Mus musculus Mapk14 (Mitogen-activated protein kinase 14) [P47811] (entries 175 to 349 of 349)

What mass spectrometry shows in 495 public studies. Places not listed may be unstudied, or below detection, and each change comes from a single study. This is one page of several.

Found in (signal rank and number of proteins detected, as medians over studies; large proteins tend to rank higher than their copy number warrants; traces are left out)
* intestine [#2800 of 7800 (2 studies, 2500 to 3200)]
* liver endothelial cells [#2000 of 4100 (1 study)]
* liver [#2400 of 5400 (59 studies, middle half 2000 to 2700)]
* activated CD4+ T cells [#2200 of 4600 (2 studies, 1800 to 2600)]
* skin fibroblasts [#2400 of 5400 (1 study)]
* lung tumor [#2300 of 5000 (2 studies, 1900 to 2700)]
* testis [#2800 of 7200 (5 studies, 1400 to 4200)]
* hepatoma cells [#3000 of 8600 (1 study)]
* cecum [#2100 of 4200 (1 study)]
* mammary xenograft tumor (Homo sapiens with Mus musculus) [#3000 of 8100 (1 study)]
* calvarial osteoblasts [#2300 of 4800 (1 study)]
* activated splenocytes [#2400 of 5000 (1 study)]
* activated B cells [#3000 of 7800 (2 studies, 2900 to 3000)]
* embryonic stem cells [#2400 of 5000 (23 studies, middle half 1800 to 2600)]
* hepatocytes [#2500 of 5400 (2 studies, 1900 to 3100)]
* kidney medullary cells [#2200 of 4200 (1 study)]
* Th17 cells [#2300 of 4600 (2 studies, 1600 to 3100)]
* colon (Mus musculus with Citrobacter rodentium) [#2400 of 4700 (1 study)]
* AML12 cells [#2200 of 4100 (3 studies, 2000 to 2500)]
* cerebrospinal fluid [#1900 of 2800 (1 study)]
* aorta [#2400 of 4400 (3 studies, 130 to 2600)]
* blastocyst [#2600 of 5200 (2 studies, 1900 to 3300)]
* naive CD8+ T cells [#2500 of 4700 (2 studies, 1700 to 3300)]
* 3T3-L1 adipocytes [#2000 of 3000 (1 study)]
* pancreatic cancer cells [#3100 of 7100 (1 study)]
* forebrain excitatory neurons [#2500 of 4700 (1 study)]
* inhibitory forebrain neurons [#2200 of 3800 (1 study)]
* fetal liver HSPCs [#2300 of 3800 (1 study)]
* cardiac outflow tract [#2900 of 6200 (1 study)]
* kidney tubules [#2900 of 6100 (2 studies, 2300 to 3500)]
* sciatic nerve [#2800 of 5500 (6 studies, 1100 to 3000)]
* spinal cord stem cell cultures [#2600 of 4900 (1 study)]
* LLC cells [#2800 of 5500 (1 study)]
* thoracic aorta [#3400 of 7900 (1 study)]
* E0771 cells [#3000 of 6000 (1 study)]
* morula [#2600 of 4300 (2 studies, 1600 to 3600)]
* NSC-34 cells [#3200 of 6300 (1 study)]
* pancreas [#3500 of 7400 (2 studies, 2600 to 4500)]
* pancreatic epithelial cells [#3000 of 5400 (1 study)]
* pancreatic islets [#3500 of 7200 (4 studies, 3000 to 4000)]
* cortical cultures [#2800 of 4200 (1 study)]
* Paneth cells [#3000 of 4600 (1 study)]
* astrocytes [#3700 of 6800 (2 studies, 3100 to 4300)]
* primary myoblasts [#3500 of 6000 (1 study)]
* muscle stem cells [#3500 of 5900 (2 studies, 3300 to 3600)]
* Paneth cells (Mus musculus with Salmonella enterica) [#3100 of 4600 (1 study)]
* CGR8 cells [#3600 of 6000 (1 study)]
* MEF cells [#3300 of 5100 (1 study)]
* lung fibroblasts [#3900 of 7100 (1 study)]
* cancer-associated fibroblasts [#3500 of 5500 (1 study)]
* cerebral cortex [#3900 of 6800 (1 study)]
* embryonic cerebral cortex [#3800 of 6200 (2 studies, 3600 to 3900)]
* colon epithelium (Mus musculus with Citrobacter rodentium) [#3800 of 6300 (1 study)]
* small intestine epithelium [#3400 of 4900 (1 study)]
* retina [#3800 of 6100 (3 studies, 2100 to 4600)]
* intestinal organoids [#3600 of 5300 (2 studies, 3100 to 4100)]
* brain [#4300 of 7800 (7 studies, 3600 to 5700)]
* forebrain [#4400 of 7600 (1 study)]
* neural retina [#3700 of 5300 (1 study)]
* intestinal epithelial cells [#4400 of 7300 (1 study)]
* dorsal root ganglion [#4900 of 8800 (2 studies, 4700 to 5000)]
* pluripotent stem cells [#4400 of 7000 (1 study)]
* hippocampal neurons [#4600 of 7300 (2 studies, 3600 to 5600)]
* hippocampus [#4900 of 7500 (4 studies, 2600 to 5600)]

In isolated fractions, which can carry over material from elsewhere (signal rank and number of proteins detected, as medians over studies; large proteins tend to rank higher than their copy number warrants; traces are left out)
* T-cell blasts, exosomes [#180 of 3100 (1 study)]
* T-cell blasts, T-cell immunological synaptosomes [#280 of 3300 (1 study)]
* bone marrow, cytoplasm [#540 of 7300 (1 study)]
* small intestinal epithelial cells, cytosol [#640 of 4900 (1 study)]
* bone marrow neutrophils, neutrophil extracellular traps [#650 of 4600 (1 study)]
* gastrocnemius muscle, soluble fraction [#720 of 4300 (1 study)]
* C2C12 cells, cytoplasm [#940 of 6900 (1 study)]
* mesothelial cells, cytosol [#760 of 4200 (1 study)]
* bone marrow neutrophils, neutrophil extracellular traps (Mus musculus with SFTS virus) [#1000 of 4200 (1 study)]
* brain endothelial cells, extracellular vesicles [#1100 of 4900 (1 study)]
* gonadal white adipocytes, culture medium [#1400 of 6900 (1 study)]
* kidney, nuclear extract [#1400 of 7200 (1 study)]
* lung, nuclear extract [#1600 of 7400 (1 study)]
* bone marrow, membranes [#1900 of 8500 (1 study)]
* heart left ventricle, soluble fraction [#1500 of 5500 (1 study)]
* liver, nuclear extract [#1800 of 6500 (1 study)]

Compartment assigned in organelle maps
* cytoplasm [liver]

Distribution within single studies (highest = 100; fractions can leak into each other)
* glomerular endothelial cells 100, mesangial cells 81, podocytes 42
* spleen 100, thymus 89, lung 86, kidney 19
* microglia 100, cultured microglia 76, BV-2 cells 44
* kidney 100, liver 90, brain 40
* bone marrow 100, skeletal muscle 87, spleen 73, heart 48, down to brain 10
* paw skin 100, sciatic nerve 53, dorsal root ganglion 24, dorsal spinal cord 6
* fractions of neural stem cells: cytosol 100, whole 56, nucleus 9
* fractions of 4T1 cells: blebbisomes 100, large extracellular vesicles 47, small extracellular vesicles 36, 2800 g pellet 12

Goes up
* lysolecithin lesion at 7 dpi vs no injection [corpus callosum of mice]: 2.4× (n=4)
* lysolecithin lesion at 14 dpi vs no injection [corpus callosum of mice]: 2.3× (n=5)
* day 3 vs day 0 of reprogramming, CYLD-deficient [mouse embryonic fibroblasts and early iPSC colonies during reprogramming with Yamanaka factors]: 1.9× (n=3)
* serum/LIF steady state vs 2iL ground state [mouse E14Tg2a embryonic stem cells]: 1.6× (n=3)
* epiblast-like stem cells (72 h) vs 2iL ground state [mouse E14Tg2a embryonic stem cells]: 1.7× (n=3)
* 2iL to serum/LIF for 3 days vs 2iL [mouse E14Tg2a embryonic stem cells]: 1.8× (n=3)
* 2iL to serum/LIF for 7 days vs 2iL [mouse E14Tg2a embryonic stem cells]: 1.7× (n=3)
* 48 h vs 0 h [mouse embryonic stem cell-derived gastruloids]: 1.5× (n=3)
* day 4 neutrophils vs day 0 progenitors, control cells [neutrophils differentiated from mouse Hoxb8 cells for 4 days vs mouse Hoxb8 cell-derived progenitors, before differentiation]: 1.6× (n=3)
* unilateral ureteral obstruction vs sham operation [kidney of adult mice]: 2.4× (n=5)
* ethanol vs untreated, in wild-type cells [mouse kidney medullary (KM) cells]: 2.2× (n=3)
* ethanol vs untreated, in Bbs4 knockout cells [mouse kidney medullary (KM) cells]: 2.6× (n=3)
* 32 °C vs 37 °C, both in 350 mOsm/l medium [quiescent primary lung fibroblasts from mice, grown to confluence in culture]: 1.5× (n=2)
* monocytic MDSC vs TAM [purified monocytic myeloid-derived suppressor cells differentiated ex vivo from bone marrow of C57BL/6 mice vs ex vivo differentiated bone marrow-derived myeloid cells of C57BL/6 mice cultured in B16F0-MCSF conditioned medium]: 2.3× (n=3)
* round spermatids vs late diplotene spermatocytes [sorted male germ cells from mouse testis]: 4× (n=3)
* old vs young [back skin of mice]: 1.3× (n=4)
* human aromatase overexpression (AROM+) vs wild type [testis of 11-month-old male mice]: 2.2× (n=3)
* Mov10l1 conditional knockout vs littermate control [testes of adult mice]: 3.4× (n=5)

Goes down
* LPS + IL-4 stimulation vs naive [primary B cells from mouse lymph nodes, activated in culture]: 1.9× (n=3)
* activated vs naive [primary B cells from mouse lymph nodes]: 1.6× (n=3)
* LPS and IL-4 (24 h) vs naive [CD19+ B cells sorted from lymph nodes of adult C57BL/6 mice]: 1.8× (n=3)
* anti-CD40 (40 h) vs naive [B cells purified from lymph nodes of adult C57BL/6 mice]: 1.8× (n=3)
* anti-CD40 + IL-4 (40 h) vs naive [B cells purified from lymph nodes of adult C57BL/6 mice]: 2.3× (n=3)
* anti-IgM (40 h) vs naive [B cells purified from lymph nodes of adult C57BL/6 mice]: 2.4× (n=3)
* anti-IgM + anti-CD40 (40 h) vs naive [B cells purified from lymph nodes of adult C57BL/6 mice]: 2.7× (n=3); this study has 2 more such comparisons
* Compound 27 Elovl1 inhibitor (7 days) vs vehicle [membrane fraction of bone marrow cells from INR leukemic mice co-cultured with bone marrow endothelial cells]: 2.6× (n=3)
* sorafenib vs DMSO [C2C12 mouse myotubes]: 2.2× (n=3)
* CD3/CD28 activation for 48 h vs non-stimulated, empty vector [primary CD4+ T cells from mice transduced with an empty vector]: 1.9× (n=4)
* wild-type C. rodentium-attached cells (6 dpi) vs uninfected [EpCAM+ colonic epithelial cells sorted from distal colon of C57BL/6 mice]: 2.3× (n=3)
* CRM12 C. rodentium-attached cells (6 dpi) vs uninfected [EpCAM+ colonic epithelial cells sorted from distal colon of C57BL/6 mice]: 2× (n=3)
* COX10 knockout vs wild type [gastrocnemius muscle of adult male mice]: 2× (n=3)
* heterozygous Chchd10 mutant knock-in vs wild type [heart tissue of mice]: 1.4× (n=4)
* cardiac-specific Cox10 knockout vs wild type [heart of young mice]: 1.7× (n=5)
* Kras G12D induction (doxycycline 24 h) vs uninduced [RNA-crosslinked protein interface fraction (OOPS) of mouse iKras pancreatic ductal adenocarcinoma cells]: 1.7× (n=6)
* wild-type Citrobacter rodentium infection vs uninfected [intestinal epithelial cells isolated from the colon of mice]: 1.4× (n=2)
* AML1-ETO-driven vs MLL-AF9-driven leukemia [leukemia stem cell-enriched GFP+Kit+ bone marrow cells from mice transplanted with LSK cells transduced with an oncogene]: 1.6× (n=4)
* Apc/Smad4 intestinal cancer cachexia vs wild-type littermates, females [liver of C57BL/6N-background mice]: 1.4× (n=2)
* osmotic stress (sucrose 450 mosm/L, 24 h) vs control medium, both Bpgm knockdown [mouse embryonic fibroblast (MEF) cells]: 1.7× (n=5)
* CpG vs mock [MutuDC dendritic cell line from mouse]: 1.7× (n=3)
* E15.5 vs E14 [neocortex lysate of CD-1 mice]: 1.6× (n=3)
* zygotene vs leptotene spermatocytes [sorted male germ cells from mouse testis]: 2.2× (n=3)
* early pachytene vs zygotene spermatocytes [sorted male germ cells from mouse testis]: 2.3× (n=3)
* early diplotene vs late pachytene spermatocytes [sorted male germ cells from mouse testis]: 2× (n=3)
* exercise training vs sedentary [triceps muscle of mice]: 1.6× (n=5)

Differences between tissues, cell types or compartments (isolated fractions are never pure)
* distal vs proximal colon epithelium [Mus musculus]: 1.6× higher (n=4)
* kidney vs brain [Mus musculus]: 2.4× higher (n=2)
* liver vs brain [Mus musculus]: 2.2× higher (n=2)
* lung vs kidney [Mus musculus]: 3.9× higher (n=3)
* nucleus vs whole cell input [mouse neural stem cells]: 5.1× lower (n=4)
* nucleus vs cytosol [mouse neural stem cells]: 9.7× lower (n=4)
* podocytes vs endothelial cells [Mus musculus]: 2.3× lower (n=5)
* TIS vs parental cell lysate [Mus musculus T-cell blasts]: 9.8× higher (n=3)
* exosomes vs parental cell lysate [Mus musculus T-cell blasts]: 28× higher (n=3)
* TIS vs parental cell lysate [Mus musculus T-cell blasts]: 31× higher (n=3)
* exosomes vs parental cell lysate [Mus musculus T-cell blasts]: 3× higher (n=3)

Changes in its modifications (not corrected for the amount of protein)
* S2 phosphorylation (P47811): Ybx1 shRNA knockdown vs non-targeting shRNA [mouse Ba/F3 pro-B cells expressing JAK2 V617F]: 1.7× lower (n=4)
* S2 phosphorylation (P47811): cisplatin (5 µM, 4 h) vs untreated [mouse embryonic stem cells grown in SILAC medium]: 2× higher (n=6)
* S2 phosphorylation (P47811): etoposide (0.5 µM, 4 h) vs untreated [mouse embryonic stem cells grown in SILAC medium]: 9.8× higher (n=2)
* S2 phosphorylation (UID37637): 1 Gy X-rays vs unirradiated, 4 h after irradiation, in Xrcc5 (Ku80) knockout cells [Xrcc5 (Ku80) knockout mouse IB10 embryonic stem cells]: 3× higher (n=4)
* S2 phosphorylation (B2KF35): 15 Gy irradiation vs no irradiation, PARPi-naive tumours [BRCA1-deficient KB1P mammary tumours of mice]: 8.3× higher (n=12)
* T180 phosphorylation (P47811): BCNU and auranofin (2 h) vs untreated, both without insulin [3T3-L1 adipocytes differentiated in culture from fibroblasts]: 7.2× higher (n=4)
* T180 phosphorylation (P47811): BCNU and auranofin (2 h) vs untreated, both stimulated with insulin [3T3-L1 adipocytes differentiated in culture from fibroblasts]: 7.1× higher (n=4)
* T180 phosphorylation (P47811): JAK2 V617F vs wild-type JAK2, both untreated [mouse Ba/F3 pro-B cells expressing JAK2]: 2.1× higher (n=4)
* T180 phosphorylation (P47811): quizartinib (24 h) vs untreated [mouse Ba/F3 cells expressing FLT3-ITD with the insertion in the juxtamembrane domain]: 2.1× lower (n=4)
* T180 phosphorylation (UID136130): 1 Gy X-rays vs unirradiated, 5 min after irradiation [mouse IB10 embryonic stem cells]: 3.1× lower (n=6)
* T180 phosphorylation (UID136130): 0.1 Gy X-rays vs unirradiated, 0.5 h after irradiation [mouse IB10 embryonic stem cells]: 2.4× lower (n=6)
* T180 phosphorylation (UID136130): 1 Gy X-rays vs unirradiated, 0.5 h after irradiation [mouse IB10 embryonic stem cells]: 1.6× lower (n=6)
* T180 and/or Y182 phosphorylation (P47811): MEK inhibitor vs DMSO [mouse Ba/F3 pro-B cells expressing JAK2 V617F]: 4.6× lower (n=4)
* T180 and/or Y182 phosphorylation (P47811): hepatocyte Lkb1 knockout vs wild type, fasted [liver of adult male fasted mice with inducible hepatocyte-specific Lkb1 deletion or Cre-negative Lkb1 flox littermate controls]: 3.2× higher (n=4)
* Y182 phosphorylation (P47811): BCNU and auranofin (2 h) vs untreated, both without insulin [3T3-L1 adipocytes differentiated in culture from fibroblasts]: 5.9× higher (n=4)
* Y182 phosphorylation (P47811): BCNU and auranofin (2 h) vs untreated, both stimulated with insulin [3T3-L1 adipocytes differentiated in culture from fibroblasts]: 7.4× higher (n=4)
* Y182 phosphorylation (P47811): insulin (100 nM, 10 min) vs no insulin, in dexamethasone-treated cells [mouse 3T3-L1 adipocytes differentiated in culture]: 1.7× higher (n=4)
* Y182 phosphorylation (P47811): dexamethasone vs untreated, both unstimulated [mouse 3T3-L1 adipocytes differentiated in culture]: 1.6× lower (n=4)
* Y182 phosphorylation (P47811): TNF vs untreated, both unstimulated [mouse 3T3-L1 adipocytes differentiated in culture]: 1.9× lower (n=4)
* Y182 phosphorylation (P47811): JAK2 V617F vs wild-type JAK2, both untreated [mouse Ba/F3 pro-B cells expressing JAK2]: 2.1× higher (n=4)
* Y182 phosphorylation (P47811): TCR stimulation (30 s) vs unstimulated [short-term expanded primary CD4+ T cells from mouse lymph nodes and spleen]: 2.1× higher (n=3)
* Y182 phosphorylation (P47811): TCR stimulation (120 s) vs unstimulated [short-term expanded primary CD4+ T cells from mouse lymph nodes and spleen]: 2.9× higher (n=3)
* Y182 phosphorylation (P47811): N4 peptide-MHC-I tetramer (300 s) vs unstimulated [short-term expanded OT-I CD8+ T cells from mouse lymph nodes and spleens, cultured with anti-CD3/anti-CD28 and IL-2]: 3.7× higher (n=3)
* Y182 phosphorylation (P47811): N4 peptide-MHC-I tetramer (600 s) vs unstimulated [short-term expanded OT-I CD8+ T cells from mouse lymph nodes and spleens, cultured with anti-CD3/anti-CD28 and IL-2]: 2.8× higher (n=3)
* Y182 phosphorylation (UID141080): 1 Gy X-rays vs unirradiated, 5 min after irradiation [mouse IB10 embryonic stem cells]: 3.1× lower (n=6)
* Y182 phosphorylation (UID141080): 0.1 Gy X-rays vs unirradiated, 0.5 h after irradiation [mouse IB10 embryonic stem cells]: 2.4× lower (n=6)
* Y182 phosphorylation (UID141080): 1 Gy X-rays vs unirradiated, 0.5 h after irradiation [mouse IB10 embryonic stem cells]: 1.6× lower (n=6)
* Y182 phosphorylation (P47811): AgRP neuron-activating transgene vs control genotype, both with intact Npy, 4 h stimulation [liver of mice]: 2.3× lower (n=6)
* Y182 phosphorylation (P47811): 32 °C vs 37 °C, both in 350 mOsm/l medium [quiescent primary lung fibroblasts from mice, grown to confluence in culture]: 1.4× higher (n=2)
* Y182 phosphorylation (P47811): Fgfr2 lacking exon 18 overexpression vs GFP [mouse NMuMG mammary epithelial cells stably expressing the indicated construct]: 1.8× lower (n=4)
* Y182 phosphotyrosine (P47811): Fgfr2 lacking exon 18 vs full-length Fgfr2 [mouse NMuMG mammary epithelial cells stably expressing the indicated construct]: 4.3× lower (n=3)